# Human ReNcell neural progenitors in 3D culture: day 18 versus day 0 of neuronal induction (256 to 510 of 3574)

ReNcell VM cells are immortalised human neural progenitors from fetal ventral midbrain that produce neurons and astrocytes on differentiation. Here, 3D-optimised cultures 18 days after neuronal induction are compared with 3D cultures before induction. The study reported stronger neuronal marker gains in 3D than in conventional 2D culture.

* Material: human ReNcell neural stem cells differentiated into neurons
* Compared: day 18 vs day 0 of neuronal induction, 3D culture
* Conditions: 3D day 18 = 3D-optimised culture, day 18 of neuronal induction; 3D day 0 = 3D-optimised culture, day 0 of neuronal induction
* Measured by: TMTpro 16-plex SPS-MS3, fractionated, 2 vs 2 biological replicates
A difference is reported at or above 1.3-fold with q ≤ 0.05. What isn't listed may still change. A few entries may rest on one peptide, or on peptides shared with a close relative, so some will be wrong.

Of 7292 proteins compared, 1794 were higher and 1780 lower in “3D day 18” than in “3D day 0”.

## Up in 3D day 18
gene name,description,factor,same direction in
SNTB1,Beta-1-syntrophin,3.6x,2/2
NID1,Nidogen-1,3.6x,2/2
GALNT16,Polypeptide N-acetylgalactosaminyltransferase 16,3.6x,2/2
NCOA6,Nuclear receptor coactivator 6,3.6x,2/2
SPTB,"Spectrin beta chain, erythrocytic",3.6x,2/2
KIF23,Kinesin-like protein KIF23,3.6x,2/2
CBFA2T3,Protein CBFA2T3,3.6x,2/2
IDUA,Alpha-L-iduronidase,3.6x,2/2
ARSA,Arylsulfatase A,3.6x,2/2
TMEM132E,Transmembrane protein 132E,3.5x,2/2
GPR37L1,G-protein coupled receptor 37-like 1,3.5x,2/2
CBFA2T2,Protein CBFA2T2,3.5x,2/2
C11orf96,Uncharacterized protein C11orf96,3.5x,2/2
TMT1B,Thiol S-methyltransferase TMT1B,3.5x,2/2
ATP1A2,Sodium/potassium-transporting ATPase subunit alpha-2,3.5x,2/2
NRBP2,Nuclear receptor-binding protein 2,3.5x,2/2
FUCA1,Tissue alpha-L-fucosidase,3.5x,2/2
SLC7A11,Cystine/glutamate transporter,3.5x,2/2
HS3ST3B1,Heparan sulfate glucosamine 3-O-sulfotransferase 3B1,3.5x,2/2
ABHD6,Monoacylglycerol lipase ABHD6,3.5x,2/2
PLCD1,"1-phosphatidylinositol 4,5-bisphosphate phosphodiesterase delta-1",3.5x,2/2
MME,Neprilysin,3.5x,2/2
ENDOD1,Endonuclease domain-containing 1 protein,3.5x,2/2
KAT5,Histone acetyltransferase KAT5,3.5x,2/2
ZMYND12,Zinc finger MYND domain-containing protein 12,3.5x,2/2
PGM5,Phosphoglucomutase-like protein 5,3.4x,2/2
ELAVL3,ELAV-like protein 3,3.4x,2/2
PLXNA4,Plexin-A4,3.4x,2/2
OGFRL1,Opioid growth factor receptor-like protein 1,3.4x,2/2
FMN2,Formin-2,3.4x,2/2
RAB30,Ras-related protein Rab-30,3.4x,2/2
TOE1,Target of EGR1 protein 1,3.4x,2/2
CNEP1R1,Nuclear envelope phosphatase-regulatory subunit 1,3.4x,2/2
BLZF1,Golgin-45,3.4x,2/2
CA8,Carbonic anhydrase-related protein,3.4x,2/2
ADH7,All-trans-retinol dehydrogenase [NAD(+)] ADH7,3.4x,2/2
SYNPO,Synaptopodin,3.4x,2/2
MASP1,Mannan-binding lectin serine protease 1,3.3x,2/2
FGL2,Fibroleukin,3.3x,2/2
AGPAT3,1-acyl-sn-glycerol-3-phosphate acyltransferase gamma,3.3x,2/2
SCGN,Secretagogin,3.3x,2/2
RTN3,Reticulon-3,3.3x,2/2
ELAVL4,ELAV-like protein 4,3.3x,2/2
ALCAM,CD166 antigen,3.3x,2/2
CNTFR,Ciliary neurotrophic factor receptor subunit alpha,3.3x,2/2
LYPD1,Ly6/PLAUR domain-containing protein 1,3.3x,2/2
CPQ,Carboxypeptidase Q,3.3x,2/2
SPP1,Osteopontin,3.2x,2/2
NLRX1,NLR family member X1,3.2x,2/2
LFNG,"Beta-1,3-N-acetylglucosaminyltransferase lunatic fringe",3.2x,2/2
CALB2,Calretinin,3.2x,2/2
DDAH1,"N(G),N(G)-dimethylarginine dimethylaminohydrolase 1",3.2x,2/2
SFXN5,Sideroflexin-5,3.2x,2/2
ABCA5,Cholesterol transporter ABCA5,3.2x,2/2
CHDH,"Choline dehydrogenase, mitochondrial",3.2x,2/2
GLUD1,"Glutamate dehydrogenase 1, mitochondrial",3.2x,2/2
MAP6,Microtubule-associated protein 6,3.2x,2/2
DIPK2A,Divergent protein kinase domain 2A,3.2x,2/2
GUCY1B1,Guanylate cyclase soluble subunit beta-1,3.2x,2/2
GUSB,Beta-glucuronidase,3.2x,2/2
LAMA1,Laminin subunit alpha-1,3.2x,2/2
ACYP2,Acylphosphatase-2,3.2x,2/2
LAMC1,Laminin subunit gamma-1,3.2x,2/2
JAK2,Tyrosine-protein kinase JAK2,3.1x,2/2
FGD3,"FYVE, RhoGEF and PH domain-containing protein 3",3.1x,2/2
VLDLR,Very low-density lipoprotein receptor,3.1x,2/2
C2orf72,Uncharacterized protein C2orf72,3.1x,2/2
PPP1R1B,Protein phosphatase 1 regulatory subunit 1B,3.1x,2/2
KCTD21,BTB/POZ domain-containing protein KCTD21,3.1x,2/2
NDRG2,Protein NDRG2,3.1x,2/2
MT1F,Metallothionein-1F,3.1x,2/2
MUTYH,Adenine DNA glycosylase,3.1x,2/2
ARRDC1,Arrestin domain-containing protein 1,3.1x,2/2
CROT,Peroxisomal carnitine O-octanoyltransferase,3.1x,2/2
GDAP1,Ganglioside-induced differentiation-associated protein 1,3x,2/2
DCLK1,Serine/threonine-protein kinase DCLK1,3x,2/2
LAMB1,Laminin subunit beta-1,3x,2/2
POMGNT2,"Protein O-linked-mannose beta-1,4-N-acetylglucosaminyltransferase 2",3x,2/2
ITGA6,Integrin alpha-6,3x,2/2
ACOT8,Acyl-coenzyme A thioesterase 8,3x,2/2
MCF2L,Guanine nucleotide exchange factor DBS,3x,2/2
GGT1,Glutathione hydrolase 1 proenzyme,3x,2/2
PLSCR4,Phospholipid scramblase 4,3x,2/2
SRR,Serine racemase,3x,2/2
TAF4B,Transcription initiation factor TFIID subunit 4B,3x,2/2
SPATA21,Spermatogenesis-associated protein 21,3x,2/2
MAN2B2,Epididymis-specific alpha-mannosidase,3x,2/2
SDCBP,Syntenin-1,3x,2/2
DLL3,Delta-like protein 3,3x,2/2
CRYM,Ketimine reductase mu-crystallin,3x,2/2
TMEM14C,Transmembrane protein 14C,3x,2/2
TRIM16,Tripartite motif-containing protein 16,3x,2/2
PRSS23,Serine protease 23,3x,2/2
EMILIN1,EMILIN-1,3x,2/2
EEIG1,Early estrogen-induced gene 1 protein,3x,2/2
ZBTB20,Zinc finger and BTB domain-containing protein 20,3x,2/2
SSBP1,"Single-stranded DNA-binding protein, mitochondrial",3x,2/2
ENPP5,Ectonucleotide pyrophosphatase/phosphodiesterase family member 5,2.9x,2/2
MOB3B,MOB kinase activator 3B,2.9x,2/2
RRAGA,Ras-related GTP-binding protein A,2.9x,2/2
PTGFRN,Prostaglandin F2 receptor negative regulator,2.9x,2/2
MSL2,E3 ubiquitin-protein ligase MSL2,2.9x,2/2
ALDH4A1,"Delta-1-pyrroline-5-carboxylate dehydrogenase, mitochondrial",2.9x,2/2
TMEM120A,Transmembrane protein 120A,2.9x,2/2
TENM4,Teneurin-4,2.9x,2/2
CDS2,Phosphatidate cytidylyltransferase 2,2.9x,2/2
ATL1,Atlastin-1,2.9x,2/2
GATM,"Glycine amidinotransferase, mitochondrial",2.9x,2/2
RHBDF1,Inactive rhomboid protein 1,2.9x,2/2
CEP290,Centrosomal protein of 290 kDa,2.9x,2/2
GPSM2,G-protein-signaling modulator 2,2.9x,2/2
BMPR1B,Bone morphogenetic protein receptor type-1B,2.9x,2/2
RAB27A,Ras-related protein Rab-27A,2.9x,2/2
RAB6B,Ras-related protein Rab-6B,2.8x,2/2
C3,Complement C3,2.8x,2/2
PHLDA3,Pleckstrin homology-like domain family A member 3,2.8x,2/2
ARHGEF37,Rho guanine nucleotide exchange factor 37,2.8x,2/2
PCOLCE2,Procollagen C-endopeptidase enhancer 2,2.8x,2/2
RFX4,Transcription factor RFX4,2.8x,2/2
CSAD,Cysteine sulfinic acid decarboxylase,2.8x,2/2
ST3GAL5,"Lactosylceramide alpha-2,3-sialyltransferase",2.8x,2/2
HSPG2,Basement membrane-specific heparan sulfate proteoglycan core protein,2.8x,2/2
CYB5R1,NADH-cytochrome b5 reductase 1,2.8x,2/2
PCDH8,Protocadherin-8,2.8x,2/2
ADD3,Gamma-adducin,2.8x,2/2
PTGDS,Prostaglandin-H2 D-isomerase,2.8x,2/2
COL4A2,Collagen alpha-2(IV) chain,2.8x,2/2

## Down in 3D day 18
gene,protein,factor,same direction in
CNBP,CCHC-type zinc finger nucleic acid binding protein,3x,2/2
SURF6,Surfeit locus protein 6,3x,2/2
FUS,RNA-binding protein FUS,3x,2/2
CHEK1,Serine/threonine-protein kinase Chk1,3x,2/2
FIP1L1,Pre-mRNA 3'-end-processing factor FIP1,2.9x,2/2
RAMAC,RNA guanine-N7 methyltransferase activating subunit,2.9x,2/2
PGP,Glycerol-3-phosphate phosphatase,2.9x,2/2
POLK,DNA polymerase kappa,2.9x,2/2
TMSB10,Thymosin beta-10,2.9x,2/2
SPRY1,Protein sprouty homolog 1,2.9x,2/2
PSMG3,Proteasome assembly chaperone 3,2.9x,2/2
TAF15,TATA-binding protein-associated factor 2N,2.9x,2/2
H2AC18,Histone H2A type 2-A,2.9x,2/2
ILF3,Interleukin enhancer-binding factor 3,2.9x,2/2
NUDT21,Cleavage and polyadenylation specificity factor subunit 5,2.9x,2/2
ZNF207,BUB3-interacting and GLEBS motif-containing protein ZNF207,2.9x,2/2
SLC26A2,Sulfate transporter,2.9x,2/2
MND1,Meiotic nuclear division protein 1 homolog,2.9x,2/2
RPS29,Small ribosomal subunit protein uS14,2.9x,2/2
H1-4,Histone H1.4,2.9x,2/2
FBLN2,Fibulin-2,2.9x,2/2
CDV3,Protein CDV3 homolog,2.9x,2/2
NDUFAF2,NADH dehydrogenase [ubiquinone] 1 alpha subcomplex assembly factor 2,2.9x,2/2
APIP,Methylthioribulose-1-phosphate dehydratase,2.9x,2/2
HLTF,Helicase-like transcription factor,2.9x,2/2
ALYREF,THO complex subunit 4,2.9x,2/2
EIF4B,Eukaryotic translation initiation factor 4B,2.9x,2/2
RBBP4,Histone-binding protein RBBP4,2.9x,2/2
ZFP91,E3 ubiquitin-protein ligase ZFP91,2.9x,2/2
CDK2AP1,Cyclin-dependent kinase 2-associated protein 1,2.8x,2/2
CCNL2,Cyclin-L2,2.8x,2/2
PTX3,Pentraxin-related protein PTX3,2.8x,2/2
EXOSC7,Exosome complex component RRP42,2.8x,2/2
PCNP,PEST proteolytic signal-containing nuclear protein,2.8x,2/2
SUOX,"Sulfite oxidase, mitochondrial",2.8x,2/2
STX10,Syntaxin-10,2.8x,2/2
NSRP1,Nuclear speckle splicing regulatory protein 1,2.8x,2/2
ZNF768,Zinc finger protein 768,2.8x,2/2
MDC1,Mediator of DNA damage checkpoint protein 1,2.8x,2/2
NACA,Nascent polypeptide-associated complex subunit alpha,2.8x,2/2
NFATC2IP,NFATC2-interacting protein,2.8x,2/2
CD109,CD109 antigen,2.8x,2/2
RNASEH2A,Ribonuclease H2 subunit A,2.8x,2/2
RNF181,E3 ubiquitin-protein ligase RNF181,2.8x,2/2
PXN,Paxillin,2.8x,2/2
C1orf226,Uncharacterized protein C1orf226,2.8x,2/2
CBSL,Cystathionine beta-synthase-like protein,2.8x,2/2
DSN1,Kinetochore-associated protein DSN1 homolog,2.8x,2/2
SAFB,Scaffold attachment factor B1,2.8x,2/2
ARAP3,"Arf-GAP with Rho-GAP domain, ANK repeat and PH domain-containing protein 3",2.8x,2/2
TMOD1,Tropomodulin-1,2.8x,2/2
UBE2G1,Ubiquitin-conjugating enzyme E2 G1,2.8x,2/2
LDHA,L-lactate dehydrogenase A chain,2.8x,2/2
ZC3H4,Zinc finger CCCH domain-containing protein 4,2.8x,2/2
PLRG1,Pleiotropic regulator 1,2.8x,2/2
NCOA3,Nuclear receptor coactivator 3,2.8x,2/2
SERPINB9,Serpin B9,2.8x,2/2
NSMAF,Protein FAN,2.8x,2/2
PGGHG,Protein-glucosylgalactosylhydroxylysine glucosidase,2.8x,2/2
KGD4,Alpha-ketoglutarate dehydrogenase component 4,2.7x,2/2
KNOP1,Lysine-rich nucleolar protein 1,2.7x,2/2
WAC,WW domain-containing adapter protein with coiled-coil,2.7x,2/2
CENPF,Centromere protein F,2.7x,2/2
TCOF1,Treacle protein,2.7x,2/2
PIN4,Peptidyl-prolyl cis-trans isomerase NIMA-interacting 4,2.7x,2/2
CDCA7L,Cell division cycle-associated 7-like protein,2.7x,2/2
DIXDC1,Dixin,2.7x,2/2
UBE2I,SUMO-conjugating enzyme UBC9,2.7x,2/2
POLR2D,DNA-directed RNA polymerase II subunit RPB4,2.7x,2/2
CSRP2,Cysteine and glycine-rich protein 2,2.7x,2/2
HOMER2,Homer protein homolog 2,2.7x,2/2
HMGB3,High mobility group protein B3,2.7x,2/2
GRB10,Growth factor receptor-bound protein 10,2.7x,2/2
GSKIP,GSK3B-interacting protein,2.7x,2/2
RPS19,Small ribosomal subunit protein eS19,2.7x,2/2
CNN2,Calponin-2,2.7x,2/2
DRAP1,Dr1-associated corepressor,2.7x,2/2
RPS15,Small ribosomal subunit protein uS19,2.7x,2/2
SARNP,SAP domain-containing ribonucleoprotein,2.7x,2/2
CGGBP1,CGG triplet repeat-binding protein 1,2.7x,2/2
TNFRSF12A,Tumor necrosis factor receptor superfamily member 12A,2.7x,2/2
WEE1,Wee1-like protein kinase,2.7x,2/2
SNW1,SNW domain-containing protein 1,2.7x,2/2
BUD13,BUD13 homolog,2.7x,2/2
ERH,Enhancer of rudimentary homolog,2.7x,2/2
DR1,Protein Dr1,2.7x,2/2
TPD52,Tumor protein D52,2.7x,2/2
TCF4,Transcription factor 4,2.7x,2/2
PQBP1,Polyglutamine-binding protein 1,2.7x,2/2
SOX9,Transcription factor SOX-9,2.6x,2/2
YTHDF3,YTH domain-containing family protein 3,2.6x,2/2
EXOSC9,Exosome complex component RRP45,2.6x,2/2
SF3A1,Splicing factor 3A subunit 1,2.6x,2/2
IGFBP2,Insulin-like growth factor-binding protein 2,2.6x,2/2
TACC3,Transforming acidic coiled-coil-containing protein 3,2.6x,2/2
EXOSC4,Exosome complex component RRP41,2.6x,2/2
NDUFS6,"NADH dehydrogenase [ubiquinone] iron-sulfur protein 6, mitochondrial",2.6x,2/2
H2BC21,Histone H2B type 2-E,2.6x,2/2
ARHGEF2,Rho guanine nucleotide exchange factor 2,2.6x,2/2
SF3B4,Splicing factor 3B subunit 4,2.6x,2/2
LUZP1,Leucine zipper protein 1,2.6x,2/2
MYOM1,Myomesin-1,2.6x,2/2
ENSA,Alpha-endosulfine,2.6x,2/2
MZT2A,Mitotic-spindle organizing protein 2A,2.6x,2/2
RPS21,Small ribosomal subunit protein eS21,2.6x,2/2
KNSTRN,Small kinetochore-associated protein,2.6x,2/2
HGSNAT,Heparan-alpha-glucosaminide N-acetyltransferase,2.6x,2/2
RRBP1,Ribosome-binding protein 1,2.6x,2/2
SERF2,Small EDRK-rich factor 2,2.6x,2/2
GTF2E1,General transcription factor IIE subunit 1,2.6x,2/2
RNASEH2B,Ribonuclease H2 subunit B,2.6x,2/2
NUP153,Nuclear pore complex protein Nup153,2.6x,2/2
GPATCH1,G patch domain-containing protein 1,2.6x,2/2
POLR2F,"DNA-directed RNA polymerases I, II, and III subunit RPABC2",2.6x,2/2
PSMC3IP,Homologous-pairing protein 2 homolog,2.6x,2/2
POLR2G,DNA-directed RNA polymerase II subunit RPB7,2.6x,2/2
NPM3,Nucleoplasmin-3,2.6x,2/2
CTTN,Src substrate cortactin,2.6x,2/2
KHDC4,KH homology domain-containing protein 4,2.6x,2/2
UBXN7,UBX domain-containing protein 7,2.6x,2/2
API5,Apoptosis inhibitor 5,2.6x,2/2
FRMPD1,FERM and PDZ domain-containing protein 1,2.5x,2/2
YTHDF2,YTH domain-containing family protein 2,2.5x,2/2
HMGN1,Non-histone chromosomal protein HMG-14,2.5x,2/2
GTF2F2,General transcription factor IIF subunit 2,2.5x,2/2
PLS1,Plastin-1,2.5x,2/2
LGALS3,Galectin-3,2.5x,2/2
PDLIM1,PDZ and LIM domain protein 1,2.5x,2/2